Murein DD-endopeptidase MepM (mepM), Escherichia coli [P0AFS9]

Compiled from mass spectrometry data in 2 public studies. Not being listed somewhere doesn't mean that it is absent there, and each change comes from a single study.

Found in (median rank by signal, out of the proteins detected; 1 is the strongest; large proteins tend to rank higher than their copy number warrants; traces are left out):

- cultured cells (Escherichia coli with Escherichia virus T7): #1300 of 2700 (1 study)

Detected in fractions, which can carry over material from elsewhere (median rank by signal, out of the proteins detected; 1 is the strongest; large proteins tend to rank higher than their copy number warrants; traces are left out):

- cultured cells, membrane vesicles, gradient fraction 4: #580 of 2000 (1 study)

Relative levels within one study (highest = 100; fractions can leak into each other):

- fractions of cultured cells: membrane vesicles, gradient fraction 4 100, membrane vesicles, gradient fraction 5 85, membrane vesicles, gradient fraction 3 78, membrane vesicles, gradient fraction 6 66, down to membrane vesicles, gradient fraction 8 35